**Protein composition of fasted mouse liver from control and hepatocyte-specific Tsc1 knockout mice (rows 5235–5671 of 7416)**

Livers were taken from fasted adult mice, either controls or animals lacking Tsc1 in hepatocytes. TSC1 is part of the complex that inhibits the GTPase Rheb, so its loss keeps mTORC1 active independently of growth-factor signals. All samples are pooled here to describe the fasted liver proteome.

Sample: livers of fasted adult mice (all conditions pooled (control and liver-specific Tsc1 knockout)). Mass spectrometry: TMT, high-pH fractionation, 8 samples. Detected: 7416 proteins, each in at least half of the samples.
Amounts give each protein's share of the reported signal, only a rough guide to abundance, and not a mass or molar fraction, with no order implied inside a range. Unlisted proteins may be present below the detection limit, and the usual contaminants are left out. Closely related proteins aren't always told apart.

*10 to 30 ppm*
* 2410004B18Rik
* Aagab
* Abi3
* Abitram
* Ablim2
* Abracl
* Abt1
* Adarb1
* Adgre1
* Afap1l2
* Aff4
* Ahcyl2
* AI182371
* Ak1
* Alg13
* Anapc5
* Ang
* Ankrd17
* Ankrd27
* Ankrd46
* Ankzf1
* Ano6
* Antkmt
* Ap5m1
* Arap3
* Arhgap26
* Arhgef6
* Arid1b
* Arl6ip4
* Arl8b
* Armcx3
* Arsa
* Asb13
* Ascc1
* Aspa
* Atp11b
* Atp6v1f
* Atpsckmt
* Atraid
* Atxn3
* Avl9
* Bcl2l1
* Bltp1
* Bltp2
* Bmp1
* Bola2
* Borcs5
* Braf
* Brat1
* C1qb
* C1qtnf1
* Cactin
* Cacul1
* Cadm3
* Calcoco1
* Camlg
* Camsap1
* Camsap2
* Card19
* Cav1
* Cbx5
* Ccdc134
* Ccnt1
* Cd14
* Cdc27
* Cdc42ep1
* Cdkal1
* Cep152
* Cep170
* Ces1b
* Chchd4
* Chsy3
* Cldn1
* Cnnm3
* Col3a1
* Commd8
* Cox20
* Cradd
* Crbn
* Creb3l3
* Crym
* Cstf2t
* Ctbs
* Cutal
* Cxcl12
* Cyb5d2
* Cyld
* Cyp2c38
* Cyth1
* Dapk2
* Dbn1
* Dcaf5
* Ddx31
* Degs1
* Depdc7
* Dgkq
* Dhrsx
* Dnajc17
* Dnajc30
* Dohh
* Dqx1
* Dtd1
* Dusp28
* Ebag9
* Eed
* Efcab5
* Efcab6
* Efnb1
* Egfl7
* Eif1a
* Elane
* Ell
* Emc6
* Endod1
* Enoph1
* Enpp5
* Eny2
* Ep300
* Ep400
* Epb41l3
* Epcam
* Ephb4
* Ercc3
* Esrra
* Exosc4
* Ext2
* Extl2
* Eya3
* F8a1
* Fam177a1
* Fam20c
* Fas
* Fastkd5
* Fbxl15
* Fbxl20
* Fbxl8
* Fbxw11
* Fgd2
* Fgr
* Flt4
* FRRS1
* Gatd1
* Gbp1
* Gca
* Gcfc2
* Gfap
* Ggps1
* Gigyf1
* Gimap9
* Glt1d1
* Gmfg
* Golm1
* Gp1ba
* Gp1bb
* Gpn1
* Gpr89
* Gprc5c
* Gprc6a
* Grk6
* Grtp1
* Gtf2e2
* Hbb-b1
* Hck
* Hdac7
* Hemk2
* Hfe
* Hgsnat
* Hikeshi
* Hps5
* Hs2st1
* Hyal1
* Hycc2
* Iap
* Ier3ip1
* Ighv1-11
* Ighv5-9-1
* Ighv9-3
* Igkv1-135
* Igkv16-104
* Igkv2-137
* Igkv8-28
* Il18
* Il1rn
* Ints14
* Ipmk
* Ipo8
* Ireb2
* Itgam
* Jagn1
* Klhdc2
* Klhl22
* Kptn
* Kras
* Krr1
* Leng1
* Leo1
* Lmtk2
* Lrp4
* Lrrc20
* Lrrc8c
* Lrriq1
* Ltbp4
* Lxn
* Lyrm4
* Mal2
* Map2k5
* Map2k6
* Mapk12
* Mapkap1
* Marf1
* Mark2
* Masp1
* Mcm3ap
* Mcm7
* Med1
* Med14
* Med24
* Med27
* Mfge8
* Mfsd3
* Micall2
* Micu2
* Mknk1
* Mme
* Morc3
* Morf4l2
* Mphosph8
* Mpv17
* Mrc2
* Mrpl18
* Mrpl55
* Mrpl57
* Mrps18c
* Msrb3
* Mta3
* Mthfsd
* Mtres1
* Myadm
* Myl9
* Naa11
* Naa20
* Naaa
* Nagpa
* Naip2/Naip1
* Nat1/Nat3
* Nbeal2
* Ncbp2as2
* Ncbp3
* Ncf4
* Nckap1l
* Ncoa2
* Ncor2
* Nde1
* Ndufa1
* Nectin1
* Nes
* Nfyb
* Nfyc
* Ngdn
* Nin
* Nos1ap
* Nosip
* Nsa2
* Nsmce3
* Nudt16l1
* Nxf3
* Oit3
* Oxa1l
* Ig kappa chain V-V region L6 (P01638)
* Palm
* Pan2
* Pank4
* Parvb
* Pcid2
* Pcnt
* Pcsk5
* Pdcd7
* Pdcl
* Pde8a
* Pdgfra
* Pdpr
* Per1
* Pex12
* Pgm5
* Phkg1
* Phlpp1
* Pigu
* Pih1d1
* Pikfyve
* Pitpnm1
* Pkp1
* Plcb1
* Pld2
* Pld3
* Plekhf1
* Plscr2
* Polr1a
* Polr1c
* Polr3a
* Pomt2
* Pop7
* Ppara
* Ppp1r11
* Ppp1r12b
* Ppp2r3a
* Ppt2
* Pptc7
* Prcc
* Prkag2
* Prkd3
* Proz
* Ptpn21
* Pxdn
* Pycr2
* UPF0461 protein C5orf24 homolog (Q80X32)
* Uncharacterized protein KIAA1143 homolog (Q8K039)
* Ashwin (Q922M7)
* Rab11fip1
* Rab3ip
* Ranbp6
* Ranbp9
* Rasa3
* Rasgrp2
* Rassf8
* Rbm12b1
* Rc3h1
* Rchy1
* Rdh1
* Reln
* Retreg1
* Retreg3
* Rfc3
* Rgs10
* Rnf121
* Rnf31
* Rpp25l
* Rpp38
* Rrp36
* Rrp8
* Rtkn
* S100a10
* Samd4b
* Sap30bp
* Saysd1
* Scap
* Senp3
* Senp7
* Serf2
* Sgsm3
* Sh3kbp1
* Sirpa
* Slc12a9
* Slc20a2
* Slc35a4
* Slc38a4
* Slc40a1
* Smarcal1
* Smg8
* Sms
* Snrpe
* Snx13
* Snx33
* Sort1
* Ssu72
* Stard4
* Stim2
* Stra6l
* Sumf2
* Sun1
* Tasor2
* Tbl1xr1
* Tbx3/Tbx2
* Tdrp
* Tecpr2
* Thada
* Themis2
* Thtpa
* Timd4
* Timm17a
* Tlcd2
* Tlr3
* Tmem143
* Tmem160
* Tmem175
* Tmem192
* Tmem201
* Tmem208
* Tmem223
* Tmem230
* Tmem238
* Tmem59
* Tmem62
* Tmppe
* Tnfaip8
* Tomm20
* Tpcn1
* Tpst2
* Traf6
* Trappc10
* Trim12c
* Trim33
* Tsc2
* Tsc22d2
* Tspan9
* Tstd1
* Ttc13
* Ttc33
* Ttpal
* Tusc2
* Tvp23b
* Txnip
* Tyw5
* Ube2a
* Uckl1
* Uqcc1
* Urb1
* Urb2
* Uri1
* Usp6nl
* Uvrag
* Vcam1
* Vmp1
* Vps54
* Vti1a
* Wac
* Wdr41
* Wfs1
* Wipi1
* Xrcc1
* Yap1
* Yif1a
* Yrdc
* Zcchc17
* Zer1
* Zmiz1
* Znf219
* Znf318